**Polar metabolites of whole Aphaenogaster picea forest ant workers at 25 °C (positive-mode LC-MS)**

Workers of the forest ant Aphaenogaster picea, a northern freeze-avoidant species, were collected from field colonies and kept at 25 °C as the control condition of a cold-stress study. About forty whole workers were pooled per sample, flash-frozen in liquid nitrogen and extracted for polar metabolites. These were measured by reversed-phase liquid chromatography with positive-mode electrospray on an Orbitrap mass spectrometer.

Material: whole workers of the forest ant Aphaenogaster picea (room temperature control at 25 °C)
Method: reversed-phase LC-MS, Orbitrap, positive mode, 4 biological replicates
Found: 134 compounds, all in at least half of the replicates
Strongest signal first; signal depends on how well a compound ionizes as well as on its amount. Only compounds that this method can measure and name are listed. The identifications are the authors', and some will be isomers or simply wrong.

Proline
Phosphocholine
Arginine
Glutamine
Choline
Glycerophosphocholine
Taurine
Alanine or Sarcosine
Leucine
N6,N6,N6-Trimethyllysine
Picolinic acid
Phenylalanine
Histamine
Isoleucine
Carnitine
Methionine sulfoxide
Histidine
Uric acid
Hypoxanthine
Tryptophan
Hexose
Threonine or Homoserine
Serine
GABA
Glycerol 3-phosphate
Lysine
Nicotinamide
Methylhistidine
Asparagine
Glucosamine or Mannosamine
Phosphate
Disaccharide
Pyroglutamic acid
Adenosine
Glycine
Kynurenic acid
Agmatine sulfate
Methionine
Stachydrine
gamma-Butyrobetaine
N-Acetylglutamic acid
4-Guanidinobutanoic acid
Pantothenic acid
N-Acetylglycine
Citrulline
1-Aminocyclopropanecarboxylic acid
Galactosamine
Putrescine
Kynurenine
5-Hydroxymethylfurfural
5-Aminolevulinic acid
Trigonelline
Imidazoleacetic acid
N-Acetylputrescine
Hexose 6-phosphate
Phosphoethanolamine
2-Hydroxyglutaric acid
Serotonin
Citric acid
Raffinose
Aspartic acid
Gluconolactone or Gulonolactone
Uracil
Guanidinoacetic acid
CAR 3:0
Pentitol
D-Malic acid
Allantoin
Ornithine
UMP
Glycerol
Lactose
Tyramine
Methyl beta-D-galactoside
Pipecolic acid
5-Hydroxyindoleacetic acid
Cytosine
Cysteine
CMP
Dopamine
N-Formylkynurenine
Succinic acid
5-Hydroxy-N-formylkynurenine
Hexitol
Glycylleucine
Leucylproline
Isocytosine
Anthranilic acid
2-Aminoadipic acid or N-Methylglutamic acid
Glucosamine 6-phosphate
Xanthurenic acid
Cytidine
Stachyose
Hexose phosphate
Carnosine
Riboflavin
Cystathionine
CAR 4:0
Uridine
N-Formyl-5-hydroxykynurenamine
Pyridoxal
5-Hydroxytryptophan
N-Acetylneuraminic acid
3-Ureidopropionic acid
Cystine
2,6-Diaminopimelic acid
CDP-choline
L-DOPA
Nicotinamide mononucleotide
N-Acetylarginine
Ribose
4-Hydroxyphenylglycine
N-Acetylserine
Allothreonine
1,3-Diaminopropane
Dihydrouracil
Isocitric acid
N-alpha-Acetyllysine
Thymine
Lactic acid
Pentose
Deoxyhexose
N-Acetylaspartic acid
6-Quinolinecarboxylic acid
5-Hydroxylysine
Phosphoenolpyruvic acid
N-Acetylhexosamine
Creatine
3-Hydroxykynurenine
2-Phenylglycine
Cytidine 2',3'-cyclic phosphate
Thiamine
Glutaric acid
Ergothioneine

Proline leads the list. That fits insects, where it is a major free amino acid in the hemolymph and a fuel for flight muscle. Choline metabolites (phosphocholine, choline, glycerophosphocholine) also rank high, along with glutamine, arginine and taurine, and uric acid is present as the main nitrogenous waste of insects. Because whole animals were extracted, gut contents and food-derived compounds contribute to the profile.